methylmalonate-semialdehyde dehydrogenase (CoA acylating) (ALD6), Candida albicans

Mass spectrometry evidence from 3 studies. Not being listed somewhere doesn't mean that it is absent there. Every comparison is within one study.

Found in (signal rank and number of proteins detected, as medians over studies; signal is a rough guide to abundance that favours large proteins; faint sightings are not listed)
  cultured cells	rank 1700 of 3800 (2 studies, 560 to 2900)
  bone marrow-derived macrophages (Mus musculus with Candida albicans)	rank 3000 of 9300 (1 study)

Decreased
  YNB-NAG vs YNB minimal medium [Candida albicans SC5314 cells]: 2.4× (n=4)
  Lee medium vs YNB minimal medium [Candida albicans SC5314 cells]: 6.1× (n=4)
  Spider medium vs YNB minimal medium [Candida albicans SC5314 cells]: 4× (n=4)